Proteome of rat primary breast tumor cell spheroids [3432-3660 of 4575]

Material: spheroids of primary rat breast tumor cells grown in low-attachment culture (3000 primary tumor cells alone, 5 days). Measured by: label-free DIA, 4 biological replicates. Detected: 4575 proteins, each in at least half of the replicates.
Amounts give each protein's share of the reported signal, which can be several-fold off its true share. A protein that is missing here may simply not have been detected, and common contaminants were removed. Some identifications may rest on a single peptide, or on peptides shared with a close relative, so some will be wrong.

Symbol	Name	Abundance (ppm)
Bloc1s1	Biogenesis of lysosome-related organelles complex 1 subunit 1	11
Fmnl3	Formin-like 3	11
Ninj1	Ninjurin-1	11
Mrps6	Mitochondrial ribosomal protein S6	11
Exosc4	Exosome component 4	11
Cdc123	Translation initiation factor eIF2 assembly protein	11
Mrto4	Ribosome assembly factor mrt4	11
Taok3	Serine/threonine-protein kinase TAO3	11
Wdr82	WD repeat domain 82	11
Pdcl	Phosducin-like protein	11
Cyp4f6	Cytochrome P450 4F6	11
Mrps16	Mitochondrial ribosomal protein S16	11
Pcyt2	Ethanolamine-phosphate cytidylyltransferase	11
Thg1l	Probable tRNA(His) guanylyltransferase	11
Kctd5	BTB/POZ domain-containing protein KCTD5	11
Hdac1	Histone deacetylase 1	11
Atpaf2	ATP synthase mitochondrial F1 complex assembly factor 2	11
Aldh5a1	Succinate-semialdehyde dehydrogenase, mitochondrial	11
Alkbh3	Alpha-ketoglutarate-dependent dioxygenase alkB homolog 3	11
Parvb	Parvin, beta	11
Opa3	Optic atrophy 3 (autosomal recessive, with chorea and spastic paraplegia)	11
Tubb1	Tubulin beta chain	11
Tp53i11	Tumor protein p53-inducible protein 11	11
Adam9	ADAM metallopeptidase domain 9	11
Cdk2	Cyclin-dependent kinase 2	11
Ptpra	Receptor-type tyrosine-protein phosphatase alpha	11
Emilin1	Elastin microfibril interfacer 1	11
Bola3	BolA family member 3	11
Igfbp7	Insulin-like growth factor binding protein 7	11
Mrpl48	Mitochondrial ribosomal protein L48	11
Nup37	Nucleoporin 37	11
LOC103690609	NADH dehydrogenase [ubiquinone] 1 beta subcomplex subunit 3	11
Mmp19	Matrix metallopeptidase 19	11
Epn2	Epsin-2	11
Tsr2	Pre-rRNA-processing protein TSR2 homolog	11
Eif4e3	Eukaryotic translation initiation factor 4E family member 3	11
Bloc1s2	Biogenesis of lysosome-related organelles complex-1 subunit 2	11
Mgmt	Methylated-DNA--protein-cysteine methyltransferase	11
Dph6	Diphthine--ammonia ligase	11
Commd1	COMMD1 N-terminal domain-containing protein	10
Q642A4	UPF0598 protein C8orf82 homolog	10
Mocs3	Adenylyltransferase and sulfurtransferase MOCS3	10
Dnajc19	DnaJ heat shock protein family (Hsp40) member C19	10
Mrpl42	Large ribosomal subunit protein mL42	10
Mt-cyb	Cytochrome b	10
Pxdn	Peroxidasin	10
Zdhhc20	Palmitoyltransferase	10
Trip4	Thyroid hormone receptor interactor 4	10
Thumpd3	THUMP domain containing 3	10
Rap2b	Ras-related protein Rap-2b	10
Wdr47	WD repeat domain 47	10
Anapc4	Anaphase-promoting complex subunit 4	10
Atp2b2	Plasma membrane calcium-transporting ATPase 2	10
Acaca	Acetyl-CoA carboxylase 1	10
C10h5orf15	Similar to HTGN29 protein	10
Tnrc6b	Trinucleotide repeat containing adaptor 6B	10
Elac2	Zinc phosphodiesterase ELAC protein 2	10
Tns1	Tensin 1	10
Pnpla2	Patatin-like phospholipase domain-containing protein 2	10
Tnfaip8	TNF alpha induced protein 8	10
Samd4b	Sterile alpha motif domain containing 4B	10
Cpsf3	Cleavage and polyadenylation specific factor 3	10
Pdf	Peptide deformylase	10
Itpr3	Inositol 1,4,5-trisphosphate-gated calcium channel ITPR3	10
Smpd4	Sphingomyelin phosphodiesterase 4	10
Hmgb1	High mobility group protein B1	10
Romo1	Reactive oxygen species modulator 1	10
Eif5a2	Eukaryotic translation initiation factor 5A	10
Hexim1	Protein HEXIM1	10
Mrpl22	Large ribosomal subunit protein uL22m	10
Rps6kb1	Ribosomal protein S6 kinase beta-1	10
Cemip2	hyaluronoglucosaminidase	10
Ei24	Etoposide-induced protein 2.4 homolog	10
Cdc42ep4	CDC42 effector protein 4	10
Stxbp5	Syntaxin-binding protein 5	10
Shfl	Shiftless antiviral inhibitor of ribosomal frameshifting protein homolog	10
St3gal4	CMP-N-acetylneuraminate-beta-galactosamide-alpha-2,3-sialyltransferase 4	10
Ormdl2	ORM1-like protein	10
Mapk1ip1l	Mitogen-activated protein kinase 1 interacting protein 1-like	10
Lacc1	Laccase domain containing 1	10
Nfatc4	Nuclear factor of activated T-cells, cytoplasmic 4	10
Mrpl44	Mitochondrial ribosomal protein L44	10
Tbc1d2b	TBC1 domain family, member 2B	9.9
Rfk	riboflavin kinase	9.9
Itm2b	Integral membrane protein 2B	9.9
Rnf149	Ring finger protein 149	9.9
Gpx3	Glutathione peroxidase 3	9.9
Pus1	Pseudouridylate synthase 1 homolog	9.9
Chchd5	Coiled-coil-helix-coiled-coil-helix domain containing 5	9.8
Prorsd1	PrdX deacylase domain-containing protein 1	9.8
Ranbp10	RAN binding protein 10	9.8
Kif1b	Kinesin-like protein KIF1B	9.8
Casp8	Caspase-8	9.8
Ctif	CBP80/20-dependent translation initiation factor	9.8
Clasp1	Cytoplasmic linker associated protein 1	9.8
Btd	Biotinidase	9.8
Tagln3	Transgelin-3	9.7
Rap2a	Ras-related protein Rap-2	9.7
Clasp2	CLIP-associating protein 2	9.7
Gmpr	GMP reductase 1	9.7
Cyb5r4	Cytochrome b5 reductase 4	9.7
Mt-nd3	NADH-ubiquinone oxidoreductase chain 3	9.7
Rbpms	RNA-binding protein with multiple splicing	9.6
Mrpl28	39S ribosomal protein L28, mitochondrial	9.6
C1s	Complement C1s subcomponent	9.6
Rgn	Regucalcin	9.6
Naa30	N(alpha)-acetyltransferase 30, NatC catalytic subunit	9.6
Smyd5	Histone-lysine N-trimethyltransferase SMYD5	9.6
Golga7	Golgin subfamily A member 7	9.6
Cyth2	Cytohesin-2	9.6
Stambpl1	STAM binding protein-like 1	9.6
Spg7	Mitochondrial inner membrane m-AAA protease component paraplegin	9.5
Atg7	Ubiquitin-like modifier-activating enzyme ATG7	9.5
Spata5	Spermatogenesis associated 5	9.5
Man2c1	Alpha-mannosidase 2C1	9.5
Cdc5l	Cell division cycle 5-like protein	9.5
Lcp1	Lymphocyte cytosolic protein 1	9.5
Acad8	Acyl-CoA dehydrogenase family, member 8	9.5
Crlf3	Cytokine receptor-like factor 3	9.4
Trmt10a	tRNA methyltransferase 10 homolog A	9.4
Nelfb	Negative elongation factor complex member B	9.4
Tubgcp3	Gamma-tubulin complex component	9.4
Cpne2	Copine 2	9.4
Vps51	Vacuolar protein sorting-associated protein 51 homolog	9.3
Exoc8	Exocyst complex component 8	9.3
Aga	N(4)-(Beta-N-acetylglucosaminyl)-L-asparaginase	9.3
Kdm1a	Lysine-specific histone demethylase	9.3
C2h1orf52	Similar to RIKEN cDNA 2410004B18	9.3
Eml4	EMAP like 4	9.3
Dhx30	ATP-dependent RNA helicase DHX30	9.3
Bcs1l	Mitochondrial chaperone BCS1	9.3
Stk39	STE20/SPS1-related proline-alanine-rich protein kinase	9.3
Tom1l2	Target of myb1 like 2 membrane trafficking protein	9.3
Mfn1	Mitofusin-1	9.2
Ift27	Intraflagellar transport 27	9.2
Tjp1	Tight junction protein ZO-1	9.2
Dnajc25	DnaJ homolog subfamily C member 25	9.2
Slc7a1	High affinity cationic amino acid transporter 1	9.2
Cebpb	CCAAT/enhancer-binding protein beta	9.2
Gpat4	1-acylglycerol-3-phosphate O-acyltransferase 6 (Lysophosphatidic acid acyltransferase, zeta)	9.2
Klhdc4	Kelch domain containing 4	9.1
Nub1	Negative regulator of ubiquitin-like proteins 1	9.1
Dis3	DIS3 homolog, exosome endoribonuclease and 3'-5' exoribonuclease	9.1
Mipep	Mitochondrial intermediate peptidase	9.1
Chst12	Carbohydrate sulfotransferase	9.1
Q6MG12	Uncharacterized protein C6orf136 homolog	9.1
Mindy3	Ubiquitin carboxyl-terminal hydrolase MINDY	9
Bloc1s3	Biogenesis of lysosome-related organelles complex 1 subunit 3	9
Irf3	Interferon regulatory factor 3	9
Polr1c	DNA-directed RNA polymerases I and III subunit RPAC1	9
Mrpl40	Large ribosomal subunit protein mL40	9
Atg4c	Cysteine protease	9
Cdh11	Cadherin 11	9
Parp14	Poly [ADP-ribose] polymerase	9
Pbx1	PBX homeobox 1	9
Mtfmt	Methionyl-tRNA formyltransferase, mitochondrial	9
Myd88	Myeloid differentiation primary response protein MyD88	9
Gdap2	Ganglioside-induced differentiation-associated-protein 2	9
ENSRNOG00000068905	Glyceraldehyde 3-phosphate dehydrogenase NAD(P) binding domain-containing protein	8.9
Rmnd1	Required for meiotic nuclear division 1 homolog	8.9
Rfc2	Replication factor C subunit 2	8.9
Septin10	Septin-10	8.9
Mtss2	MTSS I-BAR domain containing 2	8.9
Itm2c	Integral membrane protein 2C	8.9
Prpf8	Pre-mRNA processing factor 8	8.9
LOC681314	Similar to BAX protein, cytoplasmic isoform delta	8.9
Map4k5	Mitogen-activated protein kinase kinase kinase kinase 5	8.8
Csf1	Macrophage colony-stimulating factor 1	8.8
Fut11	GDP-fucose protein O-fucosyltransferase 4	8.7
Slc7a5	Large neutral amino acids transporter small subunit 1	8.7
Mrpl10	Large ribosomal subunit protein uL10m	8.7
Ube2o	Ubiquitin-conjugating enzyme E2O	8.7
Mrps21	Mitochondrial ribosomal protein S21	8.7
Tsen34	tRNA-splicing endonuclease subunit Sen34	8.7
Usp10	Ubiquitin carboxyl-terminal hydrolase 10	8.7
Flot1	Flotillin-1	8.6
Mrpl17	Large ribosomal subunit protein bL17m	8.6
Fadd	FAS-associated death domain protein	8.6
Palm	Paralemmin-1	8.6
Txnip	Thioredoxin-interacting protein	8.6
Mospd2	Motile sperm domain containing 2	8.6
Erlin1	Erlin	8.6
Yars2	Tyrosine--tRNA ligase, mitochondrial	8.6
Nbas	NBAS subunit of NRZ tethering complex	8.5
Tp53rkb	non-specific serine/threonine protein kinase	8.5
Snx8	Sorting nexin 8	8.5
Ctbp2	C-terminal-binding protein 2	8.5
Cdkl2	Cyclin-dependent kinase-like 2	8.5
Cops7b	COP9 signalosome subunit 7B	8.5
Tacc1	Transforming, acidic coiled-coil containing protein 1	8.5
Stambp	STAM-binding protein	8.5
Man1a2	alpha-1,2-Mannosidase	8.5
Custos	Protein CUSTOS	8.5
Phf6	PHD finger protein 6	8.4
Snw1	SNW domain-containing protein 1	8.4
Plekha5	Pleckstrin homology domain containing A5	8.4
Cog3	Conserved oligomeric Golgi complex subunit 3	8.4
Zdhhc3	Palmitoyltransferase ZDHHC3	8.4
Klc2	Kinesin light chain	8.4
Camlg	Guided entry of tail-anchored proteins factor CAMLG	8.4
Pkn1	Serine/threonine-protein kinase N1	8.3
Larp4b	La ribonucleoprotein 4B	8.3
Erc1	ELKS/Rab6-interacting/CAST family member 1	8.3
Manbal	Mannosidase beta like	8.3
Pdgfra	Platelet-derived growth factor receptor alpha	8.3
Trmt1l	tRNA (guanine(27)-N(2))-dimethyltransferase	8.3
Lactb	Lactamase, beta	8.3
Mcat	Malonyl-CoA-acyl carrier protein transacylase	8.3
Gm56451	Predicted gene, 56451	8.3
Epb41l3	Erythrocyte membrane protein band 4.1-like 3	8.3
Cnot7	poly(A)-specific ribonuclease	8.3
Ppt2	Lysosomal thioesterase PPT2	8.3
Chmp2b	Charged multivesicular body protein 2B	8.2
Gatad2b	GATA zinc finger domain containing 2B	8.2
Hacl1	2-hydroxyacyl-CoA lyase 1	8.2
Olfml3	Olfactomedin-like protein 3	8.2
Fip1l1	Pre-mRNA 3'-end-processing factor FIP1	8.2
Gadd45gip1	Large ribosomal subunit protein mL64	8.2
Stx16	Syntaxin 16	8.2
Retreg3	Fam134c protein	8.2
Nagpa	N-acetylglucosamine-1-phosphodiester alpha-N-acetylglucosaminidase	8.2
Selenok	Selenoprotein K	8.1
Atg16l1	Autophagy related 16-like 1	8.1
Fdft1	Squalene synthase	8.1
Mgat2	Alpha-1,6-mannosyl-glycoprotein 2-beta-N-acetylglucosaminyltransferase	8.1
Mad2l1	Mitotic arrest deficient 2 like 1	8.1
Jph2	Junctophilin-2	8.1
AABR07008608.1	Ceroid-lipofuscinosis neuronal protein 5	8.1
Parp10	Poly [ADP-ribose] polymerase	8.1